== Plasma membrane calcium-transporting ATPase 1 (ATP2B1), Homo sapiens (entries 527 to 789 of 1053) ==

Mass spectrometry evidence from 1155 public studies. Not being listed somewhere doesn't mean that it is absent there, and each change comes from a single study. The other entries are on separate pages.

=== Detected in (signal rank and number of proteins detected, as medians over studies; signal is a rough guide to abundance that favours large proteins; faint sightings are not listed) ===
* HUVEC-CS cells; no. 3000 of 5900 (1 study)
* prostate; no. 2700 of 4700 (2 studies, 1600 to 3800)
* Mono-Mac-6 cells; no. 3000 of 6000 (1 study)
* HMy2.C1R cells; no. 3500 of 7700 (1 study)
* skin; no. 2900 of 5300 (2 studies, 2800 to 2900)
* BT-474 cells; no. 2900 of 5600 (3 studies, 2600 to 3200)
* kidney tubulointerstitium; no. 3300 of 6800 (1 study)
* SK-N-SH cells; no. 2300 of 3300 (1 study)
* CuFi-5 cells; no. 2400 of 3700 (1 study)
* PANC-1 cells; no. 3400 of 7200 (4 studies, 1500 to 3700)
* IGROV1 cells; no. 2900 of 5200 (1 study)
* CaOV3 cells; no. 2800 of 5000 (1 study)
* adrenal gland; no. 3200 of 6300 (3 studies, 1200 to 4000)
* OKF6/TERT1 cells; no. 2600 of 4100 (1 study)
* blood outgrowth endothelial cells; no. 3700 of 8300 (1 study)
* esophagus; no. 3100 of 5800 (3 studies, 1200 to 3400)
* DU145 cells; no. 3200 of 6200 (2 studies)
* SK-N-BE(2)-C cells; no. 2800 of 4700 (1 study)
* right atrium; no. 2900 of 5200 (2 studies, 2700 to 3200)
* left atrium; no. 3000 of 5300 (1 study)
* THP-1 cells; no. 2800 of 4800 (9 studies, middle half 1800 to 3700)
* EOL-1 cells; no. 3100 of 5900 (1 study)
* Flp-In 293 cells; no. 3600 of 7700 (1 study)
* bone marrow plasma cells; no. 2900 of 4900 (2 studies, 2500 to 3300)
* colorectal tumor; no. 3200 of 6100 (3 studies, 2400 to 3300)
* MM6 cells; no. 3200 of 5900 (1 study)
* primary hepatocytes; no. 3000 of 5400 (2 studies, 2900 to 3200)
* NCI-H292 cells; no. 3200 of 6000 (1 study)
* skin organoid epidermis; no. 3500 of 7100 (1 study)
* BT-20 cells; no. 3800 of 8100 (1 study)
* liver spheroids; no. 3200 of 5900 (1 study)
* coronary artery endothelial cells; no. 2900 of 4800 (1 study)
* Panc 10.05 cells; no. 3100 of 5500 (1 study)
* SD-1 cells; no. 3200 of 5700 (1 study)
* retinal pigment epithelium; no. 3600 of 7100 (1 study)
* telencephalic organoids; no. 3300 of 5900 (1 study)
* iPSC-derived cardiomyocyte differentiation culture; no. 2800 of 4400 (1 study)
* RS4;11 cells; no. 3300 of 5800 (1 study)
* MM.1S cells; no. 3400 of 6100 (4 studies, 3100 to 4200)
* KMS-34 cells; no. 2900 of 4700 (1 study)
* aortic smooth muscle cells; no. 3100 of 5300 (1 study)
* Merkel cell carcinoma xenograft tumor (Homo sapiens with Mus musculus); no. 4500 of 11000 (1 study)
* liver; no. 3000 of 4900 (12 studies, middle half 2200 to 3500)
* CD4+ CAR-T cells; no. 3100 of 5100 (1 study)
* tumor-associated macrophages; no. 3000 of 4700 (2 studies, 1700 to 4300)
* brain endothelial cells; no. 4000 of 8500 (1 study)
* peripheral blood mononuclear cells; no. 3400 of 5900 (3 studies, 1900 to 3400)
* myocardium; no. 3400 of 6000 (1 study)
* A1847 cells; no. 2900 of 4400 (1 study)
* carotid atherosclerotic plaque; no. 2900 of 4400 (1 study)
* PL-21 cells; no. 3400 of 5700 (1 study)
* choroid plexus organoids; no. 3500 of 6300 (1 study)
* ES-2 cells; no. 3100 of 4800 (1 study)
* left ventricle; no. 3500 of 6100 (2 studies, 2200 to 4800)
* SK-MEL-147 cells; no. 4000 of 8000 (1 study)
* colon cancer cells; no. 3600 of 6100 (1 study)
* HPAC cells; no. 3600 of 6100 (1 study)
* U1 cells (Homo sapiens with Human immunodeficiency virus 1); no. 3700 of 6400 (1 study)
* endothelial colony forming cells; no. 4200 of 8300 (1 study)
* AML cells; no. 3500 of 5800 (2 studies, 3200 to 3900)
* ME-1 cells; no. 3500 of 5800 (1 study)
* OCI-AML5 cells; no. 3600 of 5900 (1 study)
* kidney endothelial cells; no. 4400 of 8500 (1 study)
* liver metastasis; no. 4000 of 7000 (1 study)
* pelvis; no. 3500 of 5400 (1 study)
* PLB-985 cells; no. 3700 of 5900 (1 study)
* MOLT-4 cells; no. 3400 of 5000 (1 study)
* vertebra; no. 3700 of 5700 (1 study)
* OPM-2 cells; no. 4400 of 8100 (1 study)
* lung endothelial cells; no. 4500 of 8500 (1 study)
* RCC4 cells; no. 3900 of 6300 (1 study)
* lymphoma cell lines; no. 4700 of 9100 (1 study)
* U-937 cells; no. 4000 of 6400 (3 studies, 3800 to 4400)
* Jurkat cells; no. 4400 of 7700 (5 studies, 2100 to 5200)
* luminal progenitor cells; no. 3800 of 5800 (1 study)
* CD34+ hematopoietic stem/progenitor cells; no. 4200 of 7000 (1 study)
* T-ALL cells; no. 4500 of 7500 (1 study)
* OVCAR-8 cells; no. 4000 of 6000 (1 study)
* pleura; no. 3900 of 5500 (1 study)
* head and neck squamous cell carcinoma tumor; no. 5100 of 9200 (1 study)
* OCI-AML2 cells; no. 4200 of 6100 (1 study)
* iPSC-derived endothelial cells; no. 4600 of 6700 (1 study)
* leukemic stem/progenitor cells; no. 5100 of 7800 (1 study)
* mobilized peripheral blood CD34+ cells; no. 5600 of 8300 (1 study)

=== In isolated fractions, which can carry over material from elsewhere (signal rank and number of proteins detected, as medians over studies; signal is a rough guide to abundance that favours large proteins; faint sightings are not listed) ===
* A549 cells, early endosomes (Homo sapiens with Influenza A virus); no. 54 of 7400 (1 study)
* MRC-5 cells, membranes; no. 53 of 2800 (1 study)
* myoblasts, membranes; no. 62 of 3000 (1 study)
* A549 cells, late endosomes (Homo sapiens with Influenza A virus); no. 110 of 7200 (1 study)
* prefrontal cortex, large extracellular vesicles; no. 46 of 1100 (1 study)
* SK-N-AS cells, plasma membrane; no. 110 of 4400 (1 study)
* fibroblasts, organelles; no. 140 of 6700 (1 study)
* fibroblasts, organelles (Homo sapiens with Murine respirovirus); no. 140 of 6700 (1 study)
* Caco-2 cells, membranes; no. 100 of 2600 (1 study)
* HepG2 cells, mitochondria; no. 84 of 1700 (1 study)
* brain, sarkosyl-insoluble fraction; no. 110 of 2500 (1 study)
* middle frontal gyrus, membranes; no. 93 of 1700 (1 study)
* cerebral cortex, synaptoneurosomes; no. 180 of 5400 (1 study)
* PANC-1 cells, extracellular vesicles; no. 130 of 2500 (1 study)
* trophectoderm stem cells, extracellular vesicles; no. 130 of 2300 (1 study)
* placental mesenchymal stromal cells, extracellular vesicles; no. 79 of 880 (1 study)
* virions (Zaire ebolavirus with Homo sapiens); no. 160 of 3300 (1 study)
* prefrontal cortex, small extracellular vesicles; no. 63 of 510 (1 study)
* HFFF-TERT fibroblasts, cell surface; no. 120 of 1900 (2 studies, 99 to 150)
* Huh7 cells, cytoplasm; no. 220 of 5700 (1 study)
* U-87 MG cells, extracellular vesicles; no. 42 of 210 (1 study)
* rhabdomyosarcoma cells, membranes; no. 210 of 4500 (1 study)
* kidney organoids, cell surface; no. 61 of 350 (1 study)
* NGP cells, plasma membrane; no. 250 of 5500 (1 study)
* parietal cortex, extracellular matrix; no. 84 of 590 (1 study)
* neuroblastoma xenograft, plasma membrane; no. 230 of 4300 (1 study)
* NB-EBC1 cells, plasma membrane; no. 250 of 5000 (1 study)
* PC-3 cells, extracellular vesicles; no. 110 of 830 (2 studies, 40 to 170)
* vascular smooth muscle cells, extracellular vesicles; no. 230 of 3900 (1 study)
* IMR-5 cells, plasma membrane; no. 260 of 4500 (1 study)
* NBL-S cells, plasma membrane; no. 270 of 4800 (1 study)
* glioma cells, extracellular vesicles; no. 130 of 980 (1 study)
* PC-3 cells, membranes; no. 280 of 4600 (1 study)
* white matter, extracellular vesicles; no. 240 of 3500 (1 study)
* MCF7 cells, membrane and organelle fraction; no. 190 of 1800 (1 study)
* HEK293T cells, extracellular vesicles; no. 220 of 2300 (4 studies, 74 to 510)
* cerebral cortex, insoluble fraction; no. 160 of 1200 (1 study)
* SH-SY5Y cells, mitochondria; no. 250 of 3000 (1 study)
* fibroblasts, nucleus; no. 380 of 6600 (1 study)
* angular gyrus, Sarkosyl-soluble fraction; no. 300 of 4000 (1 study)
* fibroblasts, nucleus (Homo sapiens with Murine respirovirus); no. 380 of 6600 (1 study)
* frontal cortex, extracellular matrix; no. 140 of 900 (1 study)
* SH-SY5Y cells, plasma membrane; no. 320 of 4600 (1 study)
* NLF cells, plasma membrane; no. 330 of 4300 (1 study)
* MDA-MB-231 cells, extracellular vesicles; no. 220 of 1800 (5 studies, 150 to 430)
* lung adenocarcinoma cell lines, membranes; no. 240 of 2200 (1 study)
* HBEC34-KT cells, culture medium; no. 400 of 5000 (1 study)
* iPSC-derived cortical neurons, insoluble fraction; no. 320 of 3200 (1 study)
* cerebral cortex, synaptosomes; no. 160 of 840 (1 study)
* angular gyrus, sarkosyl-insoluble fraction; no. 500 of 7500 (1 study)
* caudate nucleus, extracellular vesicles; no. 180 of 840 (1 study)
* K562 cells, extracellular vesicles; no. 250 of 1700 (2 studies, 150 to 350)
* red blood cells, membranes; no. 210 of 1100 (1 study)
* Kelly cells, plasma membrane; no. 360 of 3400 (1 study)
* LAPC-4 cells, extracellular vesicles; no. 470 of 5600 (1 study)
* Ewing sarcoma xenograft tumors, plasma membrane (Homo sapiens with Mus musculus); no. 270 of 1800 (1 study)
* frontal cortex, aggregate-depleted supernatant; no. 250 of 1500 (1 study)
* HCT116 cells, membranes; no. 360 of 3100 (2 studies, 320 to 400)
* MCF-7 cells, extracellular vesicles; no. 260 of 1500 (2 studies, 180 to 340)
* frontal cortex, sarkosyl-insoluble fraction; no. 310 of 2100 (1 study)
* PNT2 cells, membranes; no. 370 of 3000 (1 study)
* HEK293T cells, gel filtration complex fractions; no. 270 of 1500 (1 study)
* iPSC-derived motor neurons, synaptosomes; no. 400 of 3300 (1 study)
* metastatic melanoma tissue, extracellular vesicles; no. 540 of 6000 (1 study)
* SK-N-BE(2)-C cells, plasma membrane; no. 500 of 4900 (1 study)
* MCF10A cells, extracellular vesicles; no. 230 of 1000 (1 study)
* HIPEC cells, extracellular vesicles; no. 340 of 2200 (1 study)
* hippocampus, extracellular vesicles; no. 210 of 870 (1 study)
* iPSC-derived astrocytes, extracellular vesicles (Homo sapiens with JC polyomavirus); no. 440 of 3600 (1 study)
* N/TERT keratinocytes, cell surface; no. 390 of 2800 (1 study)
* prefrontal cortex, extracellular vesicles; no. 210 of 820 (1 study)
* HF-TERT fibroblasts, cell surface (Homo sapiens with human cytomegalovirus); no. 310 of 1700 (1 study)
* brain, extracellular matrix; no. 270 of 1200 (1 study)
* HIPEC cells, extracellular vesicles (Homo sapiens with Human betaherpesvirus 5); no. 370 of 2300 (1 study)
* Expi293F cells, extracellular vesicles; no. 420 of 2900 (1 study)
* K562 cells, lysosomes; no. 500 of 3700 (1 study)
* iPSC-derived astrocytes, extracellular vesicles; no. 490 of 3600 (1 study)
* virions (Human betaherpesvirus 5 with Homo sapiens); no. 430 of 2800 (1 study)
* ARPE-19 cells, early endosomes; no. 420 of 2600 (1 study)
* HEK293 cells, mitochondria; no. 450 of 2900 (7 studies, 260 to 940)
* PANC-1 cells, cell surface; no. 320 of 1400 (1 study)
* retina, RIPA buffer extract; no. 590 of 4600 (1 study)
* glioblastoma cells, mitochondria-associated membranes; no. 770 of 7500 (1 study)
* pancreatic cancer stem cells, culture medium; no. 330 of 1400 (1 study)
* SEM cells, cell surface; no. 440 of 2400 (1 study)
* MDA-MB-231 cells, membranes; no. 600 of 4300 (1 study)
* cardiac progenitor cells, extracellular vesicles; no. 310 of 1100 (2 studies, 240 to 380)
* K562 cells, lysosomal insoluble fraction; no. 570 of 3600 (1 study)
* spinal cord, synaptoneurosomes; no. 700 of 5500 (1 study)
* MOLM-14 cells, extracellular vesicles; no. 520 of 2800 (1 study)
* brain white matter, myelin; no. 660 of 4600 (1 study)
* BJ fibroblasts, protein aggregates; no. 380 of 1500 (1 study)
* cerebral cortex, sarkosyl-insoluble fraction; no. 430 of 1800 (1 study)
* AGS cells, extracellular vesicles (Homo sapiens with Helicobacter pylori); no. 400 of 1600 (1 study)
* cerebral organoids, extracellular vesicles; no. 360 of 1300 (1 study)
* HT-1197 cells, amyloid fraction; no. 390 of 1500 (1 study)
* cerebral cortex, microvessels; no. 790 of 6100 (1 study)
* kidney organoids, cellular fraction; no. 660 of 4100 (1 study)
* HCT116 cells, cytoplasm; no. 530 of 2700 (1 study)
* Jurkat cells, extracellular vesicles; no. 590 of 3100 (2 studies, 400 to 790)
* K562 cells, mitochondria; no. 610 of 3100 (1 study)
* hippocampus, RIPA buffer extract; no. 730 of 4200 (1 study)
* hippocampus, lysis buffer extract; no. 770 of 4300 (1 study)
* appendix, lysosome-enriched fraction; no. 550 of 2100 (1 study)
* fibroblasts, mitochondria; no. 580 of 2300 (1 study)
* HEK293T cells, SEC61b-positive ER membrane vesicles; no. 500 of 1700 (1 study)
* pancreatic cancer cell lines, cell surface; no. 730 of 3600 (1 study)
* plasma cells, cell surface; no. 740 of 3500 (1 study)
* HEK293T cells, microsomes; no. 1000 of 6400 (1 study)
* HEK293T cells, REEP5-positive ER membrane vesicles; no. 770 of 3700 (1 study)
* ascites, extracellular vesicles; no. 720 of 2900 (1 study)
* HEK293 cells, soluble fraction; no. 880 of 4200 (1 study)
* NCCIT cells, membranes; no. 830 of 3400 (1 study)
* U2OS cells, mitochondrial membranes; no. 860 of 3600 (1 study)
* HEK293T cells, lysosomes; no. 770 of 2700 (1 study)
* SK-BR-3 cells, membranes; no. 730 of 2500 (1 study)
* HEK293T cells, mitochondria; no. 800 of 2900 (1 study)
* engineered vascular tissue, ECM-enriched extract (guanidine); no. 1400 of 7800 (1 study)
* retinal pigment epithelium, mitochondria-enriched fraction; no. 1000 of 4100 (1 study)
* MDA-MB-231 cells, nucleus; no. 1100 of 4600 (1 study)
* HCT116 cells, nucleus; no. 1100 of 4700 (1 study)
* engineered vascular tissue, soluble extract; no. 1500 of 8100 (1 study)
* retina, lysis buffer extract; no. 1300 of 4400 (1 study)
* foreskin fibroblasts, cytoplasm; no. 1600 of 5900 (1 study)

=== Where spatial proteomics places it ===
* plasma membrane; U2OS cells, Flp-In 293 cells, MRC-5 cells, fibroblasts, HFFF2 cells, HCC827 cells, NCI-H322 cells, U251 cells, HEK293 cells, SGBS preadipocytes, THP-1 cells, iNeurons, CFBE41o- cells, A549 cells

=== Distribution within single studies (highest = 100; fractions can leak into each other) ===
* biliary tract cancer cell lines 100, central nervous system cancer cell lines 93, thyroid cancer cells 83, prostate cancer cell lines 83, down to haematopoietic and lymphoid cancer cell lines 38
* hCMEC/D3 cells plasma membrane 100, hCMEC/D3 cells crude membranes 51, HBMEC/ciB cells plasma membrane 24, HBMEC/ciB cells crude membranes 15
* fractions of HEK293 cells: plasma membrane 100, crude membranes 13, cytosol 4, whole 2
* BT-549 cells 100, MCF7 cells 51, LCC2 cells 49, HCC70 cells 46, down to HCC1187 cells 26
* BT-549 cells 100, MDA-MB-231 cells 94, SUM185PE cells 84, MDA-MB-453 cells 51, down to HCC2157 cells 35
* hepatic stellate cells 100, Kupffer cells 65, liver sinusoidal endothelial cells 23, hepatocytes 5
* foreskin fibroblasts 100, embryoid bodies 47, induced pluripotent stem cells 23
* HT-29 cells 100, RKO cells 47, induced pluripotent stem cells 42
* embryoid bodies 100, foreskin fibroblasts 56, embryonic stem cells 33
* SEM cells cell surface 100, BV-173 cells cell surface 57, EBV B lymphoblastoid cells cell surface 38, SUP-B15 cells cell surface 29, down to KOPN-8 cells cell surface 7
* NB4 cells 100, ML-2 cells 50, Mono-Mac-6 cells 47, MM6 cells 43, down to SET-2 cells 8
* SH-4 cells 100, RPMI-7951 cells 68, A375 cells 63, G-361 cells 49, down to SK-MEL-3 cells 27
* Kasumi-10 cells 100, SEM cells 96, MN-60 cells 88, NALM-16 cells 86, down to ALL-PO cells 23
* Caco-2 cells membranes 100, PNT2 cells membranes 34, SK-BR-3 cells membranes 14
* HFE cells 100, NUGC cells 75, MKN cells 25
* induced pluripotent stem cells 100, iPSC-derived endothelial cells 43, HUVEC 20
* fractions of trophectoderm stem cells: extracellular vesicles 100, nanovesicles 5, whole 2
* RPE1 cells 100, HCT116 cells 66, HEK293T cells 54, U2OS cells 52
* Huh7 cells 100, SNU-387 cells 90, HuH-1 cells 67, Hep3B cells 57, down to HLE cells 15
* NCI-H1975 cells 100, MCF7 cells 59, SK-MEL-2 cells 57, LPS141 cells 51, down to Jurkat cells 17
* AsPC-1 cells 100, SW1990 cells 39, Panc 10.05 cells 38, PANC-1 cells 34, down to HPAC cells 29
* LNCaP cells 100, A549 cells 92, HepG2 cells 51, HEK293 cells 33, down to Jurkat cells 3
* Huh7 cells 100, SNU-387 cells 89, HuH-1 cells 67, Hep3B cells 57, down to HLE cells 15
* NCI-H1437 cells culture medium 100, NCI-H1975 cells culture medium 52, NCI-H23 cells culture medium 49
* GIN31 cells 100, GIN8 cells 45, GIN28 cells 36, astrocytes 20
* GIN8 cells membranes 100, GIN31 cells membranes 87, GIN28 cells membranes 78, astrocytes membranes 35
* OVSAHO cells 100, A2780 cells 93, NIH:OVCAR-3 cells 82, KURAMOCHI cells 76, down to JHOC-5 cells 24
* fractions of DiFi cells: extracellular vesicles 100, heavy extracellular vesicles 7
* fractions of MDA-MB-231 cells: motile vesicles 100, blebbisomes 87, large extracellular vesicles 63, small extracellular vesicles 46

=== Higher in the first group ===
* human 1BR3-hTERT immortalized fibroblasts; 6 Gy irradiation (48 h) vs untreated, in PBRM1 knockout cells: 1.3-fold (n=2)
* human 22Rv1 prostate cancer cells expressing CRISPRi; PTGES3 CRISPRi knockdown vs control sgRNA: 1.5-fold (n=3)
* human A1847 ovarian cancer cells; dBET6-resistant vs parental: 2-fold (n=4)
* human A673 Ewing sarcoma cells; 3D culture vs 2D adherent culture, control shGFP cells: 1.3-fold (n=3)
* human A673 Ewing sarcoma cells with doxycycline-inducible EWSR1-FLI1 shRNA; doxycycline-induced EWSR1-FLI1 knockdown vs untreated: 2.3-fold (n=3)
* chromatin fraction of human BLaER1 cells; ML-792 (SUMOi) vs DMSO, 24 h after induction: 2.2-fold (n=3)
* large extracellular vesicles isolated from blood plasma of healthy adults; 7 days storage vs immediate processing, citrate tube: 3.3-fold (n=3)
* human cerebral organoids derived from stem cells; day 25 vs day 0 of differentiation: 1.5-fold (n=4)
* human cerebral organoids derived from stem cells; day 43 vs day 0 of differentiation: 1.4-fold (n=4)
* human cerebral organoids derived from stem cells; day 70 vs day 0 of differentiation: 1.6-fold (n=4)
* human cerebral organoids derived from stem cells; day 120 vs day 0 of differentiation: 1.6-fold (n=4)
* human CHLA-10 Ewing sarcoma cells with doxycycline-inducible EWSR1-FLI1 shRNA; doxycycline-induced EWSR1-FLI1 knockdown vs untreated: 3.3-fold (n=3)
* primary human coronary artery endothelial cells cultured for 7 days; 1% O2 vs 20% O2 for 7 days: 2.3-fold (n=5)
* 10-week cortical organoids differentiated from human induced pluripotent stem cells vs human induced pluripotent stem cells (UCLiOO017-A-1 line); cortical organoids (IDMA medium) vs undifferentiated iPSCs: 3-fold (n=3)
* 10-week cortical organoids differentiated from human induced pluripotent stem cells vs human induced pluripotent stem cells (UCLiOO017-A-1 line); cortical organoids (BrainPhys medium) vs undifferentiated iPSCs: 7.8-fold (n=3)
* cultured human cells; STM METTL3 inhibitor vs DMSO: 1.4-fold (n=4)
* extracellular matrix purified from cultured human dermal fibroblasts with inducible shRNA, treated with sorbitol; doxycycline-induced anti-PRSS35 shRNA vs anti-PRSS35 shRNA without doxycycline (DMSO): 1.8-fold (n=3)
* human neural stem cells differentiated in culture for 14 days vs human neural stem cells in culture; 14 days of differentiation (PBS) vs undifferentiated: 3.7-fold (n=3)
* human neocortex-derived neuroepithelial stem cell cultures; 60 days of differentiation vs undifferentiated stem cells: 3.2-fold (n=3)
* human neocortex-derived neuroepithelial stem cell cultures; 90 days of differentiation vs undifferentiated stem cells: 2.6-fold (n=3)
* human neocortex-derived neuroepithelial stem cell cultures; 120 days of differentiation vs undifferentiated stem cells: 2.7-fold (n=2)
* embryoid bodies differentiated from human hi12 iPSCs vs human hi12 induced pluripotent stem cells; embryoid bodies vs iPSCs: 2-fold (n=3)
* embryoid bodies differentiated from human H9 embryonic stem cells vs human H9 embryonic stem cells; embryoid body differentiation vs undifferentiated stem cells: 1.5-fold (n=3)
* embryoid bodies differentiated from human HS980 embryonic stem cells vs human HS980 embryonic stem cells; embryoid body differentiation vs undifferentiated stem cells: 2.9-fold (n=3)
* human EW-1 Ewing sarcoma cells with doxycycline-inducible EWSR1-FLI1 shRNA; doxycycline-induced EWSR1-FLI1 knockdown vs untreated: 1.6-fold (n=3)